Title: Tetraspanin-13 (TSPAN13), Homo sapiens

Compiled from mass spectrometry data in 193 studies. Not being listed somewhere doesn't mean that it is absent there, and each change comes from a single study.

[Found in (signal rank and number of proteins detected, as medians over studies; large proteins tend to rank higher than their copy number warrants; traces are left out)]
induced hepatocytes | no. 300 of 5900 (1 study)
prostate cancer organoids | no. 720 of 7100 (1 study)
jejunal enterocytes | no. 710 of 6200 (1 study)
Ewing sarcoma cells | no. 1100 of 7300 (1 study)
intestinal organoid monolayers (Homo sapiens with microbial community) | no. 1200 of 6300 (1 study)
NCI-H660 cells | no. 1500 of 9500 (1 study)
jejunal mucosa | no. 1200 of 6400 (1 study)
jejunal enteroids | no. 1400 of 6700 (1 study)
HPAC cells | no. 1700 of 6100 (1 study)
LNCaP cells | no. 1800 of 6300 (5 studies, 1700 to 3100)
germinal vesicle oocytes | no. 1800 of 6000 (1 study)
colorectal tumor | no. 2700 of 10000 (1 study)
2-cell embryo | no. 2100 of 6100 (1 study)
Panc-1 cells | no. 2300 of 6600 (5 studies, 1700 to 3900)
MCF7 cells | no. 2200 of 5900 (11 studies, middle half 1700 to 3200)
thoracic aorta | no. 2500 of 6800 (1 study)
DLD-1 cells | no. 2500 of 6600 (5 studies, 1900 to 6000)
SU.86.86 cells | no. 2800 of 7900 (1 study)
A375 cells | no. 2800 of 8000 (5 studies, 1000 to 4100)
KG-1a cells | no. 2500 of 6000 (1 study)
Huh7 cells | no. 2800 of 7300 (6 studies, 1400 to 5200)
Calu-3 cells | no. 2900 of 7400 (1 study)
colon mucosa | no. 2300 of 4600 (2 studies, 2100 to 2500)
lung adenocarcinoma cells | no. 2900 of 7100 (2 studies, 2700 to 3100)
iPSC-derived midbrain dopaminergic neurons | no. 2900 of 6800 (2 studies, 2300 to 3400)
KM12SM cells | no. 2900 of 6700 (1 study)
imBMEP-A cells | no. 2100 of 3500 (1 study)
Merkel cell carcinoma xenograft tumor (Homo sapiens with Mus musculus) | no. 3700 of 11000 (1 study)
iPSC-derived cardiomyocytes | no. 3400 of 8800 (2 studies, 3000 to 3700)
Caco-2 cells (Homo sapiens with Severe acute respiratory syndrome coronavirus 2) | no. 2800 of 5900 (2 studies, 2500 to 3000)
gastric cancer cell lines | no. 3100 of 7500 (1 study)
KM12C cells | no. 3000 of 6800 (1 study)
Caco-2 cells | no. 2600 of 4900 (4 studies, 1800 to 3300)
skin fibroblasts | no. 3200 of 7300 (2 studies, 3000 to 3400)
induced neurons | no. 3500 of 8700 (2 studies, 2600 to 4400)
lung | no. 2900 of 5800 (3 studies, 1900 to 4000)
MDA-MB-468 cells | no. 3900 of 11000 (1 study)
colon | no. 2900 of 5600 (2 studies, 1200 to 4500)
iPSC-derived cardioids | no. 2600 of 4600 (1 study)
HEK293 cells | no. 3200 of 7200 (15 studies, middle half 2600 to 4500)
Calu-3 cells (Homo sapiens with Severe acute respiratory syndrome coronavirus 2) | no. 3400 of 7500 (2 studies, 3300 to 3400)
Hep3B2.1-7 cells | no. 3200 of 6600 (1 study)
HepG2 cells | no. 3300 of 7300 (5 studies, 2900 to 5900)
HEK293T cells | no. 3400 of 7300 (5 studies, 1100 to 5700)
NCI-H292 cells | no. 3100 of 6000 (1 study)
LS174T cells | no. 3100 of 6000 (1 study)
placenta barrier model | no. 3600 of 7000 (1 study)
H441 cells | no. 3900 of 7700 (2 studies, 3200 to 4500)
iPSC-derived neurons | no. 3700 of 6800 (2 studies, 2800 to 4500)
HEK293 Flp-In cells | no. 4100 of 8400 (1 study)
patient-derived tumoroids | no. 3700 of 6600 (1 study)
SK-N-BE(2)-C cells | no. 3100 of 4700 (1 study)
KM12L4a cells | no. 3400 of 5600 (1 study)
HT-29 cells | no. 4400 of 9400 (2 studies, 2900 to 5900)
QBI-293 cells | no. 3900 of 7000 (1 study)
AGS cells | no. 3400 of 5300 (3 studies, 3100 to 4100)
TT cells | no. 4200 of 8100 (1 study)
H460 cells | no. 3800 of 6500 (1 study)
KG-1 cells | no. 3600 of 6000 (1 study)
K562 cells | no. 4100 of 7600 (8 studies, middle half 3300 to 4500)
enteroids | no. 3800 of 6300 (1 study)
Ewing sarcoma xenograft tumors (Homo sapiens with Mus musculus) | no. 3600 of 5600 (1 study)
LS180 cells | no. 5000 of 11000 (1 study)
A673 cells | no. 3700 of 5900 (2 studies, 3200 to 4200)
endothelial colony forming cells | no. 4400 of 8300 (1 study)
liver endothelial cells | no. 4500 of 8400 (1 study)
A549 cells | no. 4300 of 7500 (5 studies, 1800 to 5200)
A431 cells | no. 4400 of 8000 (2 studies, 4000 to 4900)
SW480 cells | no. 4500 of 8200 (4 studies, 3500 to 5200)
brain microvascular endothelial cells | no. 3700 of 5300 (1 study)
cardiac endothelial cells | no. 4600 of 8400 (1 study)
COR-L24 cells | no. 4700 of 8500 (1 study)
ovarian tumor | no. 4000 of 6400 (1 study)
choroid plexus organoids | no. 4000 of 6300 (1 study)
LPS141 cells | no. 4100 of 6600 (1 study)
induced pluripotent stem cells | no. 4600 of 8000 (6 studies, 2000 to 6600)
blood outgrowth endothelial cells | no. 4700 of 8300 (1 study)
DU145 cells | no. 4000 of 6000 (1 study)
proximal tubular epithelial cells | no. 4100 of 6400 (1 study)
SK-MEL-147 cells | no. 4600 of 8000 (1 study)
BT-474 cells | no. 4600 of 8000 (2 studies, 2900 to 6400)
SNU-423 cells | no. 4400 of 6600 (1 study)
cardiac organoids | no. 4400 of 6600 (1 study)
HAP1 cells | no. 4700 of 7400 (6 studies, 3400 to 6500)
EBC-1 cells | no. 4600 of 7100 (1 study)
OECM-1 cells | no. 4500 of 6700 (1 study)
NCI-H2030 cells | no. 5000 of 7900 (1 study)
KYSE-270 cells | no. 5200 of 8300 (1 study)
mobilized peripheral blood CD34+ cells | no. 5200 of 8300 (1 study)
HUVEC | no. 5400 of 8900 (2 studies, 5200 to 5700)
lung endothelial cells | no. 5300 of 8500 (1 study)
HCT116 cells | no. 5400 of 8700 (2 studies, 4900 to 6000)
NCI-H1568 cells | no. 5000 of 7200 (1 study)
Huh7 cells (Homo sapiens with Severe acute respiratory syndrome coronavirus 2) | no. 5200 of 7600 (1 study)
brain endothelial cells | no. 5600 of 8500 (1 study)
melanoma cells | no. 5200 of 7400 (1 study)
trophectoderm-like cells | no. 5600 of 8600 (1 study)
aortic endothelial cells | no. 5600 of 8600 (1 study)
fibroblasts | no. 5300 of 7600 (1 study)
BT-20 cells | no. 5600 of 8100 (1 study)
iPSC-derived dopaminergic neurons | no. 6100 of 8800 (1 study)

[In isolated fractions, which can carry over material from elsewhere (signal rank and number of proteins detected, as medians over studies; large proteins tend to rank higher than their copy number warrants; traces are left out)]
ARPE-19 cells, late endosomes | no. 100 of 2400 (1 study)
NB-EBC1 cells, plasma membrane | no. 260 of 5000 (1 study)
NGP cells, plasma membrane | no. 290 of 5500 (1 study)
ARPE-19 cells, early endosomes | no. 260 of 2600 (1 study)
NBL-S cells, plasma membrane | no. 370 of 4800 (1 study)
Kelly cells, plasma membrane | no. 320 of 3400 (1 study)
lung, extracellular vesicles | no. 260 of 1800 (1 study)
IMR-5 cells, plasma membrane | no. 460 of 4500 (1 study)
ARPE-19 cells, extracellular vesicles | no. 310 of 1700 (1 study)
SK-N-BE(2)-C cells, plasma membrane | no. 700 of 4900 (1 study)
K562 cells, extracellular vesicles | no. 360 of 1200 (1 study)
K562 cells, mitochondria insoluble fraction | no. 540 of 2700 (1 study)
virions (Human betaherpesvirus 5 with Homo sapiens) | no. 520 of 1800 (1 study)
REH cells, cell surface | no. 610 of 2300 (1 study)
SH-SY5Y cells, plasma membrane | no. 890 of 4600 (1 study)
neuroblastoma xenograft, plasma membrane | no. 880 of 4300 (1 study)
induced pluripotent stem cells, mitochondria-enriched membranes | no. 790 of 3300 (1 study)
umbilical vein endothelial cells, mitochondria | no. 770 of 2900 (1 study)

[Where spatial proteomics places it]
plasma membrane | HEK293 cells

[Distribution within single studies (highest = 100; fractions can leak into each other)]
prostate cancer cell lines 100, upper aerodigestive tract cancer cell lines 95, stomach cancer cell lines 87, biliary tract cancer cell lines 84, down to soft tissue cancer cell lines 24
SK-BR-3 cells 100, MCF7 cells 97, HCC70 cells 81, HCC1954 cells 51, down to HCC1569 cells 21
T47D cells 100, HCC1419 cells 83, CAL-51 cells 69, MCF7 cells 69, down to MDA-MB-157 cells 46
REH cells cell surface 100, RS4;11 cells cell surface 30
KG-1a cells 100, KG-1 cells 41, Kasumi-1 cells 20, ME-1 cells 18, down to HEL92.1.7 cells 11
A375 cells 100, G-361 cells 17, SK-MEL-3 cells 13, RPMI-7951 cells 10, down to SH-4 cells 6
NALM-16 cells 100, Kasumi-10 cells 65, MHH-CALL-3 cells 51, 380 cells 50, down to MOLT-17 cells 22
SU.86.86 cells 100, TT cells 44, COR-L24 cells 36, KYSE-270 cells 21
CAL-33 cells 100, SK-N-AS cells 67, HEK293T cells 44, Jurkat cells 29
HuH-6 cells 100, PLC/PRF/5 cells 84, SNU-182 cells 72, Hep3B cells 63, down to PH5CH hepatocytes 2
MCF7 cells 100, A431 cells 41, SK-MEL-147 cells 27, K562 cells 26, down to SK-MEL-2 cells 6
HPAC cells 100, PANC-1 cells 63, SW1990 cells 4
Huh-6 cells 100, PLC/PRF/5 cells 84, SNU-182 cells 72, Hep3B cells 63, down to PH5CH cells 2

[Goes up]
14 days of differentiation (PBS) vs undifferentiated, in human neural stem cells differentiated in culture for 14 days vs human neural stem cells in culture: 3.4-fold (n=3)
rosiglitazone vs solvent control, in adipocytes differentiated in culture from stromal vascular fraction cells of human subcutaneous adipose tissue: quantified only in rosiglitazone (n=7)
5 µM FRB44 vs untreated, in patient-derived GNS166 glioma stem cells cultured as adherent neural stem cell cultures: 2.7-fold (n=4)
5 µM FRB56 vs untreated, in patient-derived GNS166 glioma stem cells cultured as adherent neural stem cell cultures: 2.7-fold (n=4)
ATP5PD knockout vs wild type, in human HEK293T cells: 1.6-fold (n=3)
DMAG-17 (3 days) vs untreated, in proliferative early-passage human IMR90 lung fibroblasts: 1.6-fold (n=3)
induced hepatocytes vs iPSCs, both control, in induced hepatocytes differentiated from human iPSCs in culture vs human induced pluripotent stem cells: 8.5-fold (n=5)
day 7 of neuronal induction vs undifferentiated iPSCs, in human iPSC-derived cells carrying doxycycline-inducible NGN2, cultured feeder-free: 2-fold (n=3)
day 14 of neuronal induction vs undifferentiated iPSCs, in human iPSC-derived cells carrying doxycycline-inducible NGN2, cultured feeder-free: 2.4-fold (n=3)
day 17 of differentiation vs day 0, in human induced pluripotent stem cells differentiated into keratinocytes in culture: 2-fold (n=5)
day 3 of neuronal differentiation vs undifferentiated iPSCs, in human KOLF2.1J iPSCs differentiated into neurons in culture: 4.2-fold (n=5)
day 7 of neuronal differentiation vs undifferentiated iPSCs, in human KOLF2.1J iPSCs differentiated into neurons in culture: 6.3-fold (n=5)
day 10 of neuronal differentiation vs undifferentiated iPSCs, in human KOLF2.1J iPSCs differentiated into neurons in culture: 6.4-fold (n=5)
day 14 of neuronal differentiation vs undifferentiated iPSCs, in human KOLF2.1J iPSCs differentiated into neurons in culture: 7.2-fold (n=5); this study has 2 more such comparisons
day 17 of differentiation vs day 0 iPSCs, in human Ff-I01 iPSCs differentiated into hepatocyte-like cells in 2D culture: 2.9-fold (n=2)
basal-out suspension culture vs Matrigel culture, both in differentiation medium for 6 days, in human jejunal enteroids derived from adult stem cells: 1.7-fold (n=4)
apical-out suspension culture vs Matrigel culture, both in differentiation medium for 6 days, in human jejunal enteroids derived from adult stem cells: 1.6-fold (n=4)
chronic BRAF-inhibitor resistant vs parental, both DMSO-treated, in human K029A melanoma cells: 3.2-fold (n=3)
ATP6V1E1 knockdown vs non-targeting control, in lysosomes isolated by Lyso-IP from human K562 CRISPRi cells (total lysosomal extract): 2.5-fold (n=3)
LIN28A overexpression vs empty vector, in human K562 cells stably transduced with a lentiviral vector: 1.5-fold (n=3)
MALAT1 knockdown vs negative control, in human LM3 hepatocellular carcinoma cells: quantified only in MALAT1 knockdown (n=3)
10 nM R1881 vs ethanol vehicle, in human LNCaP cells grown in charcoal-stripped serum medium: 1.6-fold (n=3)
long-term estrogen-deprived (LTED) vs parental, both serum-starved and unstimulated, in human MCF7 breast cancer cells: 2.4-fold (n=3)
long-term estrogen-deprived (LTED) cells in their own estrogen-free medium vs parental cells in normal medium, in human MCF7 breast cancer cells: 1.8-fold (n=3)
long-term estrogen deprivation vs parental regular medium, in human MCF7 breast cancer cells: 2.2-fold (n=3)
WEHI-092 (6 h) vs DMSO, in human MDA-MB-231 breast cancer cells: 1.6-fold (n=5)
doxycycline-induced EWSR1-FLI1 knockdown vs untreated, in human MHH-ES-1 Ewing sarcoma cells with doxycycline-inducible EWSR1-FLI1 shRNA: 2.2-fold (n=3)
day 59 duct-like organoids vs day 13 pancreatic progenitors, in pancreatic cells differentiated in vitro from human embryonic stem cell line HUES8: 1.3-fold (n=3)
etoposide-resistant WERI-ETOR vs parental WERI-RB1, in human WERI-RB1 retinoblastoma cells: 1.7-fold (n=5)

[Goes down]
ITM2B knockdown vs control, in migrasomes purified from human 786-O renal carcinoma cells: 1.5-fold (n=3)
EBV infection (2 days) vs uninfected, in primary B cells isolated from human peripheral blood and cultured: 3.4-fold (n=3)
EBV infection (4 days) vs uninfected, in primary B cells isolated from human peripheral blood and cultured: 3.7-fold (n=3)
EBV infection (7 days) vs uninfected, in primary B cells isolated from human peripheral blood and cultured: 5.1-fold (n=3)
EBV infection (14 days) vs uninfected, in primary B cells isolated from human peripheral blood and cultured: 13-fold (n=3)
EBV infection (28 days) vs uninfected, in primary B cells isolated from human peripheral blood and cultured: 45-fold (n=3)
20 µM E2 vs untreated, in human BT474 breast cancer cells: 1.6-fold (n=4)
SARS-CoV-2 infection (24 h) vs mock, in human Calu-3 cells: 1.3-fold (n=3)
doxycycline-induced EWSR1-FLI1 knockdown vs untreated, in human CHLA-10 Ewing sarcoma cells with doxycycline-inducible EWSR1-FLI1 shRNA: 1.6-fold (n=3)
colorectal cancer vs adenoma, in colorectal carcinoma tissue vs colorectal adenoma tissue: 1.6-fold (n=30)
polychromatophilic stage vs late basophilic stage, in FACS-sorted erythroid cells from in vitro differentiation of human CD34+ hematopoietic stem and progenitor cells: 1.5-fold (n=4)
orthochromatic stage vs polychromatophilic stage, in FACS-sorted erythroid cells from in vitro differentiation of human CD34+ hematopoietic stem and progenitor cells: 1.6-fold (n=4)
E326K GCase overexpression vs empty vector, in human Flp-In T-REx HEK293 cells inducibly expressing V5-FLAG-tagged GCase or empty vector: 1.9-fold (n=2)
chronic heat stress 39 °C for 1 day vs 37 °C, wild type, in human HEK293T cells: 1.8-fold (n=3)
chronic heat stress 39 °C for 1 day vs 37 °C, Hsp90β knockout, in human HEK293T cells: 1.7-fold (n=3)
NDUFS2 knockout vs wild type, in human HEK293T cells: 1.6-fold (n=3)
acetaminophen vs DMSO vehicle, in human HepG2 hepatoma cells: 1.6-fold (n=3)
diclofenac vs DMSO vehicle, in human HepG2 hepatoma cells: 2.5-fold (n=3)
Torin2 (24 h) vs DMSO, in human HMC3 microglial cells: 1.8-fold (n=3)
10 mM FAC with copper vs untreated, in human Huh7 hepatoma cells: 2.9-fold (n=4)
10 mM FAC with copper vs 10 mM FAC alone, in human Huh7 hepatoma cells: 2.1-fold (n=4)
tamoxifen-resistant (TAMR) vs parental, both serum-starved and unstimulated, in human MCF7 breast cancer cells: 3.2-fold (n=3)
tamoxifen-resistant (TAMR) cells with 4-hydroxytamoxifen vs parental cells in normal medium, in human MCF7 breast cancer cells: 1.6-fold (n=3)
doxycycline-induced EWSR1-FLI1 knockdown vs untreated, in human RD-ES Ewing sarcoma cells with doxycycline-inducible EWSR1-FLI1 shRNA: 2.7-fold (n=3)
12 h after enzymatic dissociation vs undissociated monolayer, in human induced pluripotent stem cell-derived retinal pigment epithelium monolayers: 1.6-fold (n=3)
48 h after enzymatic dissociation vs undissociated monolayer, in human induced pluripotent stem cell-derived retinal pigment epithelium monolayers: 1.8-fold (n=3)
10 µM TBBPA vs DMSO (8 days), in in vitro differentiated human SGBS adipocytes: 3.1-fold (n=4)
10 µM TCBPA vs DMSO (8 days), in in vitro differentiated human SGBS adipocytes: 3.4-fold (n=4)
doxycycline-induced EWSR1-FLI1 knockdown vs untreated, in human SK-ES-1 Ewing sarcoma cells with doxycycline-inducible EWSR1-FLI1 shRNA: 1.5-fold (n=3)
SW620 vs SW480 cells, in human SW620 colorectal adenocarcinoma cells vs human SW480 colorectal adenocarcinoma cells: 1.4-fold (n=3)

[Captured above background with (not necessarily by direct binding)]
EGFP-MAST1 truncation mast27 pull-down vs EGFP alone, in GFP-Trap pull-downs from human HEK293 cells overexpressing EGFP-tagged constructs: quantified only in MAST1 trunc 27 (n=3)
with hydroxylamine vs without hydroxylamine, in acyl-biotin exchange pull-downs from human HEK293T cells: quantified only in with hydroxylamine (n=2)
probe 2 vs Navtemadlin alone without probe, in streptavidin-enriched proteins from human SJSA-1 cells photo-crosslinked with clickable probes: quantified only in Probe 2 (n=4)

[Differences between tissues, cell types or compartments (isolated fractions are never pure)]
cultured fibroblasts vs cultured keratinocytes, in Homo sapiens: 7-fold higher (n=5)
RS4;11 B-ALL cells vs EBV B lymphoblastoid cells, in Homo sapiens cell surface: quantified only in RS4;11 (n=3)

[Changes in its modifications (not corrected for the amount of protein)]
S143 phosphorylation (O95857): PIM3 overexpression vs control, in human liver cancer cells: 1.8-fold lower (n=3)